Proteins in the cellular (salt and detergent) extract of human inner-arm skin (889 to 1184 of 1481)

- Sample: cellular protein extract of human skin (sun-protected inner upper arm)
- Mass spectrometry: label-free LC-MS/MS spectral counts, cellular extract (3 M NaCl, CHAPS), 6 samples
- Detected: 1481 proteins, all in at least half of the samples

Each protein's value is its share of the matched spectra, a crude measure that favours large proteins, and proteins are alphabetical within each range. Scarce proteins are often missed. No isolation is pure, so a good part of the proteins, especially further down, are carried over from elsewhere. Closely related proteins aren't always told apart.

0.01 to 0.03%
symbol,name,usual_location
AARS1,"Alanine--tRNA ligase, cytoplasmic",cytoplasm and nucleus
ABCE1,ATP-binding cassette sub-family E member 1,cytoplasm and mitochondrion
ABRACL,Costars family protein ABRACL,
ACAA2,"3-ketoacyl-CoA thiolase, mitochondrial",mitochondrion
ACAD9,"Complex I assembly factor ACAD9, mitochondrial",mitochondrion
ACADM,"Medium-chain specific acyl-CoA dehydrogenase, mitochondrial",mitochondrion
ACAT2,"Acetyl-CoA acetyltransferase, cytosolic",cytoplasm and cytosol
ADAMTSL1,ADAMTS-like protein 1,secreted and extracellular space
ADK,Adenosine kinase,nucleus and cytoplasm
ALDH6A1,"Methylmalonate-semialdehyde/malonate-semialdehyde dehydrogenase [acylating], mitochondrial",mitochondrion
ANP32E,Acidic leucine-rich nuclear phosphoprotein 32 family member E,cytoplasm and nucleus
ANXA3,Annexin A3,
ANXA8L1,Annexin A8-like protein 1,
AOX1,Aldehyde oxidase,cytoplasm
AP2B1,AP-2 complex subunit beta,cell membrane and membrane
APOC3,Apolipoprotein C-III,secreted
APOL1,Apolipoprotein L1,secreted
ATOX1,Copper transport protein ATOX1,
ATP5PD,"ATP synthase peripheral stalk subunit d, mitochondrial",mitochondrion
ATP5PF,"ATP synthase peripheral stalk subunit F6, mitochondrial",mitochondrion
ATP6V1B2,"V-type proton ATPase subunit B, brain isoform",apical cell membrane and melanosome
BASP1,Brain acid soluble protein 1,cell membrane and cell projection
BCAT2,"Branched-chain-amino-acid aminotransferase, mitochondrial",mitochondrion
BDH2,Dehydrogenase/reductase SDR family member 6,cytoplasm
C1QA,Complement C1q subcomponent subunit A,secreted and cell surface
C2,Complement C2,secreted and cell surface
CAPNS2,Calpain small subunit 2,cytoplasm and cell membrane
CAVIN2,Caveolae-associated protein 2,cytoplasm and cytosol
CBX3,Chromobox protein homolog 3,nucleus
CD34,Hematopoietic progenitor cell antigen CD34,membrane
CD36,Platelet glycoprotein 4,cell membrane and membrane raft
CDC37,Hsp90 co-chaperone Cdc37,cytoplasm
CDH1,Cadherin-1,cell junction and adherens junction
COL18A1,Collagen alpha-1(XVIII) chain,secreted and extracellular space
COPA,Coatomer subunit alpha,cytoplasm and Golgi
COX4I1,"Cytochrome c oxidase subunit 4 isoform 1, mitochondrial",mitochondrion
CSE1L,Exportin-2,cytoplasm and nucleus
CUL4A,Cullin-4A,
DBN1,Drebrin,cytoplasm and cell projection
DCPS,m7GpppX diphosphatase,cytoplasm and nucleus
DDX19A,ATP-dependent RNA helicase DDX19A,cytoplasm and nucleus
DES,Desmin,cytoplasm and myofibril
DHRS1,Dehydrogenase/reductase SDR family member 1,endoplasmic reticulum
DNM2,Dynamin-2,cytoplasm and cytoskeleton
DNPH1,5-hydroxymethyl-dUMP N-hydrolase,cytoplasm and nucleus
ECM1,Extracellular matrix protein 1,secreted and extracellular space
EFHD2,EF-hand domain-containing protein D2,membrane raft
EIF2S1,Eukaryotic translation initiation factor 2 subunit 1,cytoplasm and stress granule
EIF3B,Eukaryotic translation initiation factor 3 subunit B,cytoplasm and stress granule
EIF3C,Eukaryotic translation initiation factor 3 subunit C,cytoplasm
EIF3F,Eukaryotic translation initiation factor 3 subunit F,cytoplasm
EIF3I,Eukaryotic translation initiation factor 3 subunit I,cytoplasm
EIF4H,Eukaryotic translation initiation factor 4H,cytoplasm and perinuclear region
EIF5,Eukaryotic translation initiation factor 5,cytoplasm
FAHD1,"Oxaloacetate tautomerase FAHD1, mitochondrial",mitochondrion and cytoplasm
FARSA,Phenylalanine--tRNA ligase alpha subunit,cytoplasm
FIS1,Mitochondrial fission 1 protein,mitochondrion and peroxisome
FKBP3,Peptidyl-prolyl cis-trans isomerase FKBP3,nucleus
FLII,Protein flightless-1 homolog,nucleus and cytoplasm
FLNC,Filamin-C,cytoplasm and membrane
FUCA1,Tissue alpha-L-fucosidase,lysosome
GARS1,Glycine--tRNA ligase,cytoplasm and cell projection
GART,Trifunctional purine biosynthetic protein adenosine-3,
GATD3,"Glutamine amidotransferase-like class 1 domain-containing protein 3, mitochondrial",mitochondrion
GATM,"Glycine amidinotransferase, mitochondrial",mitochondrion and cytoplasm
GBE1,"1,4-alpha-glucan-branching enzyme",
GCN1,Stalled ribosome sensor GCN1,cytoplasm
GLIPR2,Golgi-associated plant pathogenesis-related protein 1,Golgi
GLRX,Glutaredoxin-1,cytoplasm
GLRX3,Glutaredoxin-3,cytoplasm and cytosol
GNA11,Guanine nucleotide-binding protein subunit alpha-11,cell membrane and cytoplasm
GPD1,"Glycerol-3-phosphate dehydrogenase [NAD(+)], cytoplasmic",cytoplasm
GSR,"Glutathione reductase, mitochondrial",mitochondrion and cytoplasm
HEBP1,Heme-binding protein 1,cytoplasm
HLA-DRB1,"HLA class II histocompatibility antigen, DRB1 beta chain",cell membrane and endoplasmic reticulum
HMGN1,Non-histone chromosomal protein HMG-14,nucleus and cytoplasm
HNRNPF,Heterogeneous nuclear ribonucleoprotein F,nucleus and nucleoplasm
HNRNPH3,Heterogeneous nuclear ribonucleoprotein H3,nucleus
HNRNPUL2,Heterogeneous nuclear ribonucleoprotein U-like protein 2,nucleus
HPR,Haptoglobin-related protein,secreted
HSD17B12,Very-long-chain 3-oxoacyl-CoA reductase,endoplasmic reticulum
HUWE1,E3 ubiquitin-protein ligase HUWE1,cytoplasm and nucleus
HYOU1,Hypoxia up-regulated protein 1,endoplasmic reticulum
IFI16,Gamma-interferon-inducible protein 16,nucleus and cytoplasm
IGHV1-2,Immunoglobulin heavy variable 1-2,secreted and cell membrane
IGHV3-15,Immunoglobulin heavy variable 3-15,secreted and cell membrane
IGHV3-43D,Immunoglobulin heavy variable 3-43D,secreted and cell membrane
IGHV3-7,Immunoglobulin heavy variable 3-7,secreted and cell membrane
IGHV5-51,Immunoglobulin heavy variable 5-51,secreted and cell membrane
IGHV6-1,Immunoglobulin heavy variable 6-1,secreted and cell membrane
IGKV2D-24,Probable non-functional immunoglobulin kappa variable 2D-24,secreted and cell membrane
IGKV3-11,Immunoglobulin kappa variable 3-11,secreted and cell membrane
IGLV1-47,Immunoglobulin lambda variable 1-47,secreted and cell membrane
KRT77,"Keratin, type II cytoskeletal 1b",
LAMP2,Lysosome-associated membrane glycoprotein 2,lysosome and endosome membrane
LGMN,Legumain,lysosome
LIMS1,LIM and senescent cell antigen-like-containing domain protein 1,cell junction and focal adhesion
LORICRIN,Loricrin,cytoplasm and nucleus
LPP,Lipoma-preferred partner,nucleus and cytoplasm
LSM3,U6 snRNA-associated Sm-like protein LSm3,nucleus
LY6D,Lymphocyte antigen 6D,cell membrane
LYPLA2,Acyl-protein thioesterase 2,cytoplasm
MAT2A,S-adenosylmethionine synthase isoform type-2,
MOGS,Mannosyl-oligosaccharide glucosidase,endoplasmic reticulum
MRC1,Macrophage mannose receptor 1,endosome membrane and cell membrane
MRC2,C-type mannose receptor 2,membrane
MT1X,Metallothionein-1X,
MTHFD1,"C-1-tetrahydrofolate synthase, cytoplasmic",cytoplasm
MYDGF,Myeloid-derived growth factor,secreted and endoplasmic reticulum
MYH10,Myosin-10,cell projection and lamellipodium
NAXE,NAD(P)H-hydrate epimerase,mitochondrion and secreted
NEDD8,Ubiquitin-like protein NEDD8,nucleus
NIT2,Omega-amidase NIT2,cytoplasm
NONO,Non-POU domain-containing octamer-binding protein,nucleus and nucleolus
NPC2,NPC intracellular cholesterol transporter 2,secreted and endoplasmic reticulum
NUCB1,Nucleobindin-1,Golgi and cytoplasm
OLA1,Obg-like ATPase 1,cytoplasm and nucleus
OXCT1,"Succinyl-CoA:3-ketoacid coenzyme A transferase 1, mitochondrial",mitochondrion
P0DOX3,Immunoglobulin delta heavy chain,secreted and cell membrane
PARP1,Poly [ADP-ribose] polymerase 1,chromosome and nucleus
PDCD6,Programmed cell death protein 6,endoplasmic reticulum and cytoplasmic vesicle
PI16,Peptidase inhibitor 16,secreted
PIP,Prolactin-inducible protein,secreted
PITPNA,Phosphatidylinositol transfer protein alpha isoform,cytoplasm and nucleus
PLA2G2A,"Phospholipase A2, membrane associated",secreted and cell membrane
PPP1CB,Serine/threonine-protein phosphatase PP1-beta catalytic subunit,cytoplasm and nucleus
PPP2R2A,Serine/threonine-protein phosphatase 2A 55 kDa regulatory subunit B alpha isoform,
PPP3CA,Protein phosphatase 3 catalytic subunit alpha,cytoplasm and cell membrane
PRDX4,Peroxiredoxin-4,cytoplasm and endoplasmic reticulum
PRKAR1A,cAMP-dependent protein kinase type I-alpha regulatory subunit,cell membrane
PRKAR2A,cAMP-dependent protein kinase type II-alpha regulatory subunit,cytoplasm and cell membrane
PROS1,Vitamin K-dependent protein S,secreted
PSAPL1,Proactivator polypeptide-like 1,secreted
PSMB5,Proteasome subunit beta type-5,cytoplasm and nucleus
PSMB8,Proteasome subunit beta type-8,cytoplasm and nucleus
PSMD11,26S proteasome non-ATPase regulatory subunit 11,nucleus and cytoplasm
PSMD12,26S proteasome non-ATPase regulatory subunit 12,
PSMD4,26S proteasome non-ATPase regulatory subunit 4,
PSMD7,26S proteasome non-ATPase regulatory subunit 7,
PTGIS,Prostacyclin synthase,endoplasmic reticulum
PTGR1,Prostaglandin reductase 1,cytoplasm
PTMS,Parathymosin,
QDPR,Dihydropteridine reductase,
RANBP1,Ran-specific GTPase-activating protein,
REEP5,Receptor expression-enhancing protein 5,endoplasmic reticulum and sarcoplasmic reticulum membrane
RNASE1,Ribonuclease pancreatic,secreted
RNASE4,Ribonuclease 4,secreted
RNASE7,Ribonuclease 7,secreted
RPA1,Replication protein A 70 kDa DNA-binding subunit,nucleus and pml body
RPL13,Large ribosomal subunit protein eL13,cytoplasm
RPL21,Large ribosomal subunit protein eL21,cytoplasm and cytosol
RPL8,Large ribosomal subunit protein uL2,cytoplasm
RPS15,Small ribosomal subunit protein uS19,cytoplasm
RPS23,Small ribosomal subunit protein uS12,cytoplasm and cytosol
RTN3,Reticulon-3,endoplasmic reticulum and Golgi
S100A1,Protein S100-A1,cytoplasm and sarcoplasmic reticulum
S100A13,Protein S100-A13,cytoplasm and secreted
S100A7,Protein S100-A7,cytoplasm and secreted
S100B,Protein S100-B,cytoplasm and nucleus
SCARA5,Scavenger receptor class A member 5,cell membrane
SDR16C5,Epidermal retinol dehydrogenase 2,endoplasmic reticulum
SEC22B,Vesicle-trafficking protein SEC22b,endoplasmic reticulum and Golgi
SEC23A,Protein transport protein Sec23A,cytoplasmic vesicle and copii-coated vesicle membrane
SEPTIN10,Septin-10,cytoplasm and cytoskeleton
SERPINB2,Plasminogen activator inhibitor 2,cytoplasm and secreted
SFPQ,"Splicing factor, proline- and glutamine-rich",nucleus and cytoplasm
SHMT1,"Serine hydroxymethyltransferase, cytosolic",cytoplasm
SKP1,S-phase kinase-associated protein 1,
SNRNP200,U5 small nuclear ribonucleoprotein 200 kDa helicase,nucleus
SNRPD1,Small nuclear ribonucleoprotein Sm D1,cytoplasm and cytosol
SNU13,NHP2-like protein 1,nucleus and nucleolus
SORD,Sorbitol dehydrogenase,mitochondrion and cell projection
SPINK5,Serine protease inhibitor Kazal-type 5,secreted
SRP14,Signal recognition particle 14 kDa protein,cytoplasm
SRSF3,Serine/arginine-rich splicing factor 3,nucleus and cytoplasm
SSBP1,"Single-stranded DNA-binding protein, mitochondrial",mitochondrion
SSR1,Translocon-associated protein subunit alpha,endoplasmic reticulum
ST13P4,Putative protein FAM10A4,cytoplasm
STAT3,Signal transducer and activator of transcription 3,cytoplasm and nucleus
STOM,Stomatin,cell membrane and cytoplasm
SURF4,Surfeit locus protein 4,endoplasmic reticulum and Golgi
TACSTD2,Tumor-associated calcium signal transducer 2,membrane
TAX1BP3,Tax1-binding protein 3,cytoplasm and nucleus
TECR,Very-long-chain enoyl-CoA reductase,endoplasmic reticulum
TFG,Protein TFG,endoplasmic reticulum
THBS1,Thrombospondin-1,secreted and cell surface
TMT1A,Thiol S-methyltransferase TMT1A,lipid droplet and endoplasmic reticulum
TRIM25,E3 ubiquitin/ISG15 ligase TRIM25,cytoplasm and stress granule
TTLL12,Tubulin--tyrosine ligase-like protein 12,cytoplasm and midbody
TTN,Titin,cytoplasm and nucleus
TXNDC17,Thioredoxin domain-containing protein 17,cytoplasm
TXNL1,Thioredoxin-like protein 1,cytoplasm and nucleus
UBE2I,SUMO-conjugating enzyme UBC9,nucleus and cytoplasm
UBE2V2,Ubiquitin-conjugating enzyme E2 variant 2,
UCHL1,Ubiquitin carboxyl-terminal hydrolase isozyme L1,cytoplasm and endoplasmic reticulum
UCHL3,Ubiquitin carboxyl-terminal hydrolase isozyme L3,cytoplasm
UGGT1,UDP-glucose:glycoprotein glucosyltransferase 1,endoplasmic reticulum
USO1,General vesicular transport factor p115,cytoplasm and cytosol
VTA1,Vacuolar protein sorting-associated protein VTA1 homolog,cytoplasm and endosome membrane
XPO1,Exportin-1,cytoplasm and nucleus

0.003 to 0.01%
symbol,protein,usual_location
AHCYL1,S-adenosylhomocysteine hydrolase-like protein 1,endoplasmic reticulum and cytoplasm
AHSA1,Activator of 90 kDa heat shock protein ATPase homolog 1,cytoplasm and cytosol
APEH,Acylamino-acid-releasing enzyme,cytoplasm
APOM,Apolipoprotein M,secreted
ATP5MG,"ATP synthase F(0) complex subunit g, mitochondrial",mitochondrion
BUB3,Mitotic checkpoint protein BUB3,nucleus and chromosome
C7,Complement component C7,secreted and target cell membrane
CD63,CD63 antigen,cell membrane and lysosome
CLIC3,Chloride intracellular channel protein 3,nucleus and membrane
CNPY2,Protein canopy homolog 2,endoplasmic reticulum
COASY,Bifunctional coenzyme A synthase,cytoplasm and mitochondrion
COTL1,Coactosin-like protein,cytoplasm and cytoskeleton
CPPED1,Serine/threonine-protein phosphatase CPPED1,cytoplasm
CST3,Cystatin-C,secreted
CTSZ,Cathepsin Z,lysosome
CUL3,Cullin-3,nucleus and Golgi
CYRIB,CYFIP-related Rac1 interactor B,membrane and mitochondrion
CZIB,CXXC motif containing zinc binding protein,
DCD,Dermcidin,secreted and membrane
DDOST,Dolichyl-diphosphooligosaccharide--protein glycosyltransferase 48 kDa subunit,endoplasmic reticulum
DERA,Deoxyribose-phosphate aldolase,cytoplasm and cytoplasmic granule
DGKA,Diacylglycerol kinase alpha,cytoplasm and cytosol
DYNLL2,"Dynein light chain 2, cytoplasmic",cytoplasm and cytoskeleton
EIF3H,Eukaryotic translation initiation factor 3 subunit H,cytoplasm
EIF3L,Eukaryotic translation initiation factor 3 subunit L,cytoplasm
EIF3M,Eukaryotic translation initiation factor 3 subunit M,cytoplasm
FABP3,"Fatty acid-binding protein, heart",cytoplasm
FAM162A,Protein FAM162A,mitochondrion
FCGRT,IgG receptor FcRn large subunit p51,cell membrane and endosome membrane
FMR1,Fragile X messenger ribonucleoprotein 1,cytoplasm and cytoplasmic ribonucleoprotein granule
GBP2,Guanylate-binding protein 2,cytoplasmic vesicle membrane and Golgi
GGT5,Glutathione hydrolase 5 proenzyme,membrane
GLG1,Golgi apparatus protein 1,Golgi and cytoplasm
GPX4,Phospholipid hydroperoxide glutathione peroxidase GPX4,mitochondrion and cytoplasm
HBG2,Hemoglobin subunit gamma-2,
HEXA,Beta-hexosaminidase subunit alpha,lysosome
IDH3A,"Isocitrate dehydrogenase [NAD] subunit alpha, mitochondrial",mitochondrion
IGHV1-69,Immunoglobulin heavy variable 1-69,secreted and cell membrane
IGHV3-30-5,Immunoglobulin heavy variable 3-30-5,secreted and cell membrane
IGHV4-4,Immunoglobulin heavy variable 4-4,secreted and cell membrane
IGKV4-1,Immunoglobulin kappa variable 4-1,secreted and cell membrane
IGLV3-21,Immunoglobulin lambda variable 3-21,secreted and cell membrane
IGLV7-43,Immunoglobulin lambda variable 7-43,secreted and cell membrane
ISLR,Immunoglobulin superfamily containing leucine-rich repeat protein,secreted
KRT6A,"Keratin, type II cytoskeletal 6A",
KRT85,"Keratin, type II cuticular Hb5",
LARS1,"Leucine--tRNA ligase, cytoplasmic",cytoplasm
LRPPRC,"Leucine-rich PPR motif-containing protein, mitochondrial",mitochondrion and nucleus
LRRC47,Leucine-rich repeat-containing protein 47,
LRRC59,Leucine-rich repeat-containing protein 59,microsome membrane and endoplasmic reticulum
LSM2,U6 snRNA-associated Sm-like protein LSm2,nucleus
LYVE1,Lymphatic vessel endothelial hyaluronic acid receptor 1,cell membrane
MAP1B,Microtubule-associated protein 1B,cytoplasm and cytoskeleton
MMP2,72 kDa type IV collagenase,secreted and extracellular space
MYADM,Myeloid-associated differentiation marker,membrane
NAP1L1,Nucleosome assembly protein 1-like 1,nucleus and melanosome
NDUFA10,"NADH dehydrogenase [ubiquinone] 1 alpha subcomplex subunit 10, mitochondrial",mitochondrion
NDUFS1,"NADH-ubiquinone oxidoreductase 75 kDa subunit, mitochondrial",mitochondrion
NOP56,Nucleolar protein 56,nucleus and nucleolus
OXSR1,Serine/threonine-protein kinase OSR1,cytoplasm
PDLIM7,PDZ and LIM domain protein 7,cytoplasm and cytoskeleton
PGRMC2,Membrane-associated progesterone receptor component 2,membrane and nucleus
PITPNB,Phosphatidylinositol transfer protein beta isoform,Golgi and endoplasmic reticulum
PLP2,Proteolipid protein 2,membrane
POGLUT3,Protein O-glucosyltransferase 3,endoplasmic reticulum
PRPF8,Pre-mRNA-processing-splicing factor 8,nucleus
PSMC4,26S proteasome regulatory subunit 6B,cytoplasm and nucleus
PSMD1,26S proteasome non-ATPase regulatory subunit 1,
RAB21,Ras-related protein Rab-21,endoplasmic reticulum and Golgi
RAB8A,Ras-related protein Rab-8A,cell membrane and Golgi
RAD21,Double-strand-break repair protein rad21 homolog,nucleus and chromosome
RAP2B,Ras-related protein Rap-2b,recycling endosome membrane
RBM8A,RNA-binding protein 8A,nucleus and cytoplasm
RCC2,Protein RCC2,nucleus and nucleolus
RECQL,ATP-dependent DNA helicase Q1,nucleus
REXO2,"Oligoribonuclease, mitochondrial",mitochondrion and cytoplasm
RHOG,Rho-related GTP-binding protein RhoG,cell membrane
RPA3,Replication protein A 14 kDa subunit,nucleus
RPL24,Large ribosomal subunit protein eL24,cytoplasm
RPL36,Large ribosomal subunit protein eL36,cytoplasm and cytosol
S100A2,Protein S100-A2,
SAE1,SUMO-activating enzyme subunit 1,nucleus
SERPINA12,Serpin A12,secreted
SH3GLB2,Endophilin-B2,cytoplasm
SLC12A2,Solute carrier family 12 member 2,basolateral cell membrane
SLIT3,Slit homolog 3 protein,secreted
SNRPB,Small nuclear ribonucleoprotein-associated proteins B and B',cytoplasm and cytosol
SNRPGP15,Putative small nuclear ribonucleoprotein G-like protein 15,nucleus
STMN1,Stathmin,cytoplasm and cytoskeleton
SULT2B1,Sulfotransferase 2B1,cytoplasm and cytosol
TMSB10,Thymosin beta-10,cytoplasm and cytoskeleton
TNS1,Tensin-1,cell surface and cell junction
UQCRFS1,"Cytochrome b-c1 complex subunit Rieske, mitochondrial",mitochondrion
UQCRH,"Cytochrome b-c1 complex subunit 6, mitochondrial",mitochondrion
USP7,Ubiquitin carboxyl-terminal hydrolase 7,nucleus and cytoplasm
VAMP3,Vesicle-associated membrane protein 3,early endosome membrane and recycling endosome membrane